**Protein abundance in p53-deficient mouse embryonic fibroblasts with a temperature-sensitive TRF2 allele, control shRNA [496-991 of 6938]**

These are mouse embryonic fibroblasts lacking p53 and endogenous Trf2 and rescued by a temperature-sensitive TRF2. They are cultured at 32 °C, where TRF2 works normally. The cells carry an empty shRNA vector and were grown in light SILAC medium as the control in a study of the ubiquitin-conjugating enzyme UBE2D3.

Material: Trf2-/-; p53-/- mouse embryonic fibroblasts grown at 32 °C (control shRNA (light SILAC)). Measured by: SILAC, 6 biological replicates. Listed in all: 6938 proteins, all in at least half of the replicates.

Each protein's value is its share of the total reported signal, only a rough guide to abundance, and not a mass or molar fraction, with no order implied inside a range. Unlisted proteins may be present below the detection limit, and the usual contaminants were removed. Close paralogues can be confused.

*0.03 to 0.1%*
Acaca [Q5SWU9]; Acat1 [Q8QZT1]; Adsl [P54822]; Aimp1 [P31230]; Alyref/Alyref2 [O08583]; Anp32a [O35381]; Anxa7 [Q07076]; Apex1 [P28352]; Arcn1 [Q5XJY5]; Arhgap1 [Q5FWK3]; Bzw1 [Q9CQC6]; Capn2 [O08529]; Capza2 [P47754]; Cars1 [Q9ER72]; Cavin1 [O54724]; Chd4 [Q6PDQ2]; Clic4 [Q9QYB1]; Cnn3 [Q9DAW9]; Cox4i1 [P19783]; Cul4b [A2A432]; Cycs [P62897]; Dctn2 [Q99KJ8]; Ddx1 [Q91VR5]; Eif2a [Q8BJW6]; Eif2s2 [Q99L45]; Eif3f [Q9DCH4]; Eif3i [Q9QZD9]; Eif3m [Q99JX4].
Eif4a3 [Q91VC3]; Eif4g2 [G3XA17]; Erh [P84089]; Etfb [Q9DCW4]; Fubp1 [Q91WJ8]; Galk1 [Q9R0N0]; Gpd2 [Q64521]; Gstm1 [P10649]; Hmga2 [Q6NSP9]; Hmgb2 [P30681]; Hnrnpa0 [Q9CX86]; Hprt1 [P00493]; Hspa4l [P48722]; Idh3a [Q9D6R2]; Ilf3 [Q9Z1X4]; Ktn1 [Q61595]; Lasp1 [Q61792]; Mapk1 [P63085]; Mars1 [Q68FL6]; Mcm2 [P97310]; Mcm4 [P49717]; Naca [P70670]; Niban2 [Q8R1F1]; Nmt1 [O70310]; Nolc1 [E9Q5C9]; Nop58 [Q6DFW4]; Nsun2 [Q1HFZ0]; Nudc [O35685].
Numa1 [E9Q7G0]; Ogdh [Q60597]; Otub1 [Q7TQI3]; Park7 [Q99LX0]; Pck2 [Q8BH04]; Pdcd11 [Q6NS46]; Pgls [Q9CQ60]; Pgrmc1 [O55022]; Pitrm1 [Q8K411]; Pla2g4a [P47713]; Prkcsh [O08795]; Psma1 [Q9R1P4]; Psma5 [Q9Z2U1]; Psmc4 [P54775]; Rab11b [P46638]; Rab14 [Q91V41]; Rab5c [P35278]; Rangap1 [P46061]; Rap1b [Q99JI6]; Rpl21 [O09167]; Rpl22 [P67984]; Rpl36 [P47964]; Rps26 [P62855]; Rsl1d1 [Q8BVY0]; Scpep1 [Q920A5]; Sdha [Q8K2B3]; Sf3a1 [Q8K4Z5]; Sf3b2 [Q3UJB0].
Smarca5 [Q91ZW3]; Smc2 [Q8CG48]; Smc4 [Q8CG47]; Snrpd3 [P62320]; Srm [Q64674]; Stmn1 [P54227]; Supt16h [Q920B9]; Tagln [P37804]; Uggt1 [Q6P5E4]; Uqcrc1 [Q9CZ13]; Uso1 [Q9Z1Z0]; Usp9x [P70398]; Vapa [Q9WV55]; Xpnpep1 [Q6P1B1]; Yars [A2A7S7]; Zyx [Q62523].

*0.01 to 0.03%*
Abcf1 [Q6P542]; Abcf2 [Q99LE6]; Acaa1a/Acaa1b [Q921H8]; Acaa2 [Q8BWT1]; Acadl [A0A0R4J083]; Acat2 [Q8CAY6]; Acot7 [Q91V12]; Actr1a [P61164]; Adh5 [P28474]; Adk [P55264]; Afg2a [Q3UMC0]; Ahcyl1 [Q80SW1]; Aimp2 [Q8R010]; Ak2 [Q9WTP6]; Akr1b8 [P45377].
Aldh1a7 [O35945]; Aldh1l2 [Q8K009]; Aldh9a1 [Q9JLJ2]; Anp32b [Q9EST5]; Anxa11 [P97384]; Ap2a1 [P17426]; Ap2a2 [P17427]; Ap2m1 [P84091]; Api5 [O35841]; Arhgdib [Q61599]; Arhgef2 [Q60875]; Arpc2 [Q9CVB6]; Arpc3 [Q9JM76]; Arpc4 [P59999]; Arpc5 [Q9CPW4].
Atl3 [Q91YH5]; Atox1 [O08997]; Atp2b1 [G5E829]; Atp5pb [Q9CQQ7]; Atp5pd [Q9DCX2]; Atp5pf [P97450]; Atp6v1a [P50516]; Atp6v1b2 [P62814]; Atxn2l [Q7TQH0]; AW551984 [Q8BGF0]; Bag6 [Q9Z1R2]; Baz1b [Q9Z277]; Bcap31 [Q61335]; Bclaf1 [Q8K019]; Blvra [Q9CY64].
Btf3 [Q64152]; Bub3 [Q9WVA3]; Camk2d [Q6PHZ2]; Capg [P24452]; Capns1 [O88456]; Capza1 [P47753]; Casp3 [P70677]; Cast [P51125]; Cat [P24270]; Cbr1 [P48758]; Cbx3 [P23198]; Cbx5 [Q61686]; Ccar1 [Q8CH18]; Cd44 [P15379]; Cdc37 [Q61081].
Cdc42 [P60766]; Cdc5l [Q6A068]; Cdkn2a [Q64364]; Cdv3 [Q4VAA2]; Clta [O08585]; Cnbp [P53996]; Cndp2 [Q9D1A2]; Cnot1 [Q6ZQ08]; Cnpy2 [Q9QXT0]; Cobll1 [Q3UMF0]; Col1a2 [Q01149]; Cope [O89079]; Cops2 [P61202]; Cops3 [O88543]; Cops4 [O88544].
Cops5 [O35864]; Coro1c [Q9WUM4]; Cox5a [P12787]; Crabp1 [P62965]; Csde1 [Q91W50]; Csnk2a1 [Q60737]; Csnk2b [P67871]; Ctnnd1 [P30999]; Ctsb [P10605]; Ctsd [P18242]; Cul1 [Q9WTX6]; Cyb5a [P56395]; Cyfip1 [Q7TMB8]; Dbn1 [Q9QXS6]; Dctn1 [E9Q586].
Ddost [O54734]; Ddx17 [Q501J6]; Ddx19a [Q61655]; Ddx39b [Q9Z1N5]; Ddx46 [Q569Z5]; Ddx6 [P54823]; Dkc1 [Q9ESX5]; Dlat [Q8BMF4]; Dld [O08749]; Dlst [Q9D2G2]; Dnaja1 [P63037]; Dnajc7 [Q9QYI3]; Dnm1l [Q8K1M6]; Dnm2 [P39054]; Dnmt1 [P13864].
Dnpep [Q9Z2W0]; Dock7 [Q8R1A4]; Dst [Q91ZU6]; Dut [Q9CQ43]; Dync1li1 [Q8R1Q8]; Dynll1 [P63168]; Eci1 [P42125]; Ecpas [Q6PDI5]; Edc4 [Q3UJB9]; Eea1 [Q8BL66]; Ehd2 [Q8BH64]; Eif1/Eif1b [P48024]; Eif1ax [Q8BMJ3]; Eif3g [Q9Z1D1]; Eif3h [Q91WK2].
Eif3j2 [Q66JS6]; Eif4e [P63073]; Eif4h [Q9WUK2]; Eif5b [Q05D44]; Eif6 [O55135]; Elob [P62869]; Eloc [P83940]; Epb41l3 [A7YY80]; FAM120A [Q6A0A9]; Far1 [Q922J9]; Farsb [Q9WUA2]; Fau [P62862]; Fbl [P35550]; Fdps [Q920E5]; Fen1 [P39749].
Fh [P97807]; Fhl1 [P97447]; Fkbp3 [Q62446]; Fkbp9 [Q9Z247]; Flii [Q9JJ28]; Fubp3 [A2AJ72]; Fxr1 [Q61584]; Gdi1 [P50396]; Get3 [O54984]; Gfm1 [Q8K0D5]; Gfpt1 [P47856]; Glo1 [Q9CPU0]; Glod4 [Q9CPV4]; Glrx3 [Q9CQM9]; Gls [D3Z7P3].
Gnai2 [P08752]; Gnas [P63094]; Gnb2 [P62880]; Got1 [P05201]; Gps1 [Q99LD4]; Grpel1 [Q99LP6]; Gsr [P47791]; Gss [P51855]; Gtpbp4 [Q99ME9]; H1-0 [P10922]; H1-1 [P43275]; H1-2 [P15864]; Hadhb [Q99JY0]; Hcfc1 [Q61191]; Heatr1 [G3X9B1].
Heatr3 [Q8BQM4]; Hmga1 [P17095]; Hnrnpdl [D3YTQ3]; Hnrnpll [Q921F4]; Hnrnpr [Q8VHM5]; Hnrnpul2 [Q00PI9]; Hp1bp3 [Q3TEA8]; Hsd17b12 [O70503]; Hsd17b4 [P51660]; Ide [F6RPJ9]; Idh3b [Q91VA7]; Igf2bp1 [O88477]; Igf2bp2 [Q5SF07]; Igf2r [Q07113]; Ilf2 [Q9CXY6].
Ilk [O55222]; Impa1 [O55023]; Ints3 [Q7TPD0]; Ipo4 [Q8VI75]; Ipo7 [Q9EPL8]; Ipo9 [Q91YE6]; Itpr3 [P70227]; Khdrbs1 [Q60749]; Kpna3 [O35344]; Lamp1 [P11438]; Lamp2 [P17047]; Larp1 [Q6ZQ58]; Lima1 [Q9ERG0]; Lman1 [Q9D0F3]; Lrrfip1 [Q3UZ39].
Luc7l2 [Q7TNC4]; Lxn [P70202]; Macf1 [F7ACR9]; Macroh2a1 [Q9QZQ8]; Manf [Q9CXI5]; Map1b [P14873]; Mapre1 [Q61166]; Mcu [Q3UMR5]; Me1 [P06801]; Mrto4 [Q9D0I8]; Mta2 [Q9R190]; Mtco2 [P00405]; Mtdh [Q80WJ7]; Mtpn [P62774]; Mvp [Q9EQK5].
Myg1 [Q9JK81]; Nae1 [Q8VBW6]; Nans [Q99J77]; Napa [Q9DB05]; Nasp [Q99MD9]; Naxe [Q8K4Z3]; Ncapd2 [Q8K2Z4]; Ncapg [E9PWG6]; Nckap1 [P28660]; Nes [Q6P5H2]; Niban1 [Q3UW53]; Nme1 [P15532]; Nomo1 [Q6GQT9]; Nop2 [Q922K7]; Nqo1 [Q64669].
Nrdc [Q8BHG1]; Nsf [P46460]; Nup155 [Q99P88]; Nup205 [A0A0J9YUD5]; Nup98 [Q6PFD9]; Nutf2 [P61971]; Oxct1 [Q9D0K2]; P4ha1 [Q60715]; Pacsin2 [Q9WVE8]; Pafah1b1 [P63005]; Pak2 [Q8CIN4]; Palld [Q9ET54]; Parp1 [P11103]; Pdap1 [Q3UHX2]; Pdcd5 [P56812].
Pdha1 [P35486]; Pdhb [Q9D051]; Pdlim1 [O70400]; Pdlim5 [Q8CI51]; Pds5b [Q4VA53]; Pdxdc1 [Q99K01]; Pfdn6 [Q03958]; Pfkm [P47857]; Pgm1 [Q9D0F9]; Pitpna [P53810]; Pitpnb [P53811]; Plaa [P27612]; Plin3 [Q9DBG5]; Plin4 [O88492]; Pnp [P23492].
Por [P37040]; Ppib [P24369]; Ppid [Q9CR16]; Ppp1r12a [Q9DBR7]; Ppp2r2a [Q6P1F6]; Ppp2r5d [Q91V89]; Prdx3 [P20108]; Prkar1a [Q9DBC7]; Prmt5 [Q8CIG8]; Prps1 [Q9D7G0]; Prrc2c [Q3TLH4]; Psip1 [Q99JF8]; Psma3 [O70435]; Psma4 [Q9R1P0]; Psma6 [Q9QUM9].
Psma7 [Q9Z2U0]; Psmb1 [O09061]; Psmb5 [O55234]; Psmd14 [O35593]; Psmd4 [O35226]; Psmd7 [P26516]; Psmd8 [Q9CX56]; Psme1 [P97371]; Psph [Q99LS3]; Ptms [Q9D0J8]; Puf60 [Q3UEB3]; Pycr2 [Q922Q4]; Pygb [Q8CI94]; Rab18 [P35293]; Rad23b [P54728].
Raly [Q64012]; Rbm39 [Q8VH51]; Rdx [P26043]; Rpl29 [P47915]; Rpl35 [Q6ZWV7]; Rpl35a [O55142]; Rpl36a [P83882]; Rpl37a [P61514]; Rpl38 [Q9JJI8]; Rps15 [P62843]; Rps6ka3 [P18654]; Rrp12 [Q6P5B0]; RTRAF [Q9CQE8]; S100a10 [P08207]; Sae1 [Q9R1T2].
Safb [D3YXK2]; Samhd1 [Q60710]; Sar1a [P36536]; Sarnp [Q9D1J3]; Sdhb [Q9CQA3]; Sec13 [Q9D1M0]; Sec23a [Q01405]; Sec23b [Q9D662]; Sf1 [Q64213]; Sf3a3 [Q9D554]; Sfn [O70456]; Sgpl1 [Q8R0X7]; Sgta [Q8BJU0]; Sh3bgrl [Q9JJU8]; Shmt1 [P50431].
Skp1 [Q9WTX5]; Slc25a12 [Q8BH59]; Slc25a24 [Q8BMD8]; Slk [O54988]; Smarcc1 [P97496]; Smc1a [Q9CU62]; Smc3 [Q9CW03]; Snrnp70 [Q62376]; Snrpa [Q62189]; Snrpa1 [P57784]; Snrpd2 [P62317]; Snrpe [P62305]; Snrpn/Snrpb [P63163]; Snu13 [Q9D0T1]; Snx2 [Q9CWK8].
Snx3 [O70492]; Snx5 [Q9D8U8]; Spr [Q91XH5]; Sqor [Q9R112]; Sri [Q6P069]; Srp54 [P14576]; Srp68 [Q8BMA6]; Srp72 [F8VQC1]; Srrt [Q99MR6]; Srsf5 [O35326]; Srsf6 [Q3TWW8]; Srsf7 [Q8BL97]; Ssrp1 [Q08943]; Stt3a [P46978]; Sucla2 [Q9Z2I9].
Suclg1 [Q9WUM5]; Sugt1 [Q9CX34]; Sumo2 [P61957]; Tbc1d15 [Q9CXF4]; Tbca [P48428]; Tbcd [Q8BYA0]; Tcea1 [P10711]; Tcerg1 [Q8CGF7]; Tcof1 [O08784]; Tfrc [Q62351]; Thbs1 [Q80YQ1]; Thrap3 [Q569Z6]; Timm13 [P62075]; Tmod3 [Q9JHJ0]; Tnks1bp1 [P58871].
Tomm22 [Q9CPQ3]; Tomm34 [Q9CYG7]; Tomm70 [Q9CZW5]; Top1 [Q04750]; Top2b [Q64511]; Tpd52l2 [Q9CYZ2]; Trap1 [Q9CQN1]; Trmt112 [Q9DCG9]; Ttll12 [Q3UDE2]; Tubb2b [Q9CWF2]; Tufm [Q8BFR5]; Twf1 [Q91YR1]; Txndc17 [Q9CQM5]; U2af1 [Q9D883]; Uba2 [Q9Z1F9].
Uba3 [Q8C878]; Uba6 [Q8C7R4]; Ubap2l [Q80X50]; Ube2i [P63280]; Ube2l3 [P68037]; Ube2m [P61082]; Ube2v1 [Q9CZY3]; Ubqln2 [Q9QZM0]; Uchl5 [Q9WUP7]; Ugp2 [Q91ZJ5]; Umps [P13439]; Uqcrc2 [Q9DB77]; Usp47 [Q8BY87]; Usp7 [Q6A4J8]; Utp20 [Q5XG71].
Vbp1 [P61759]; Vps26a [P40336]; Wars1 [P32921]; Xpo5 [Q924C1]; Xrn2 [Q9DBR1]; Ybx3 [Q9JKB3].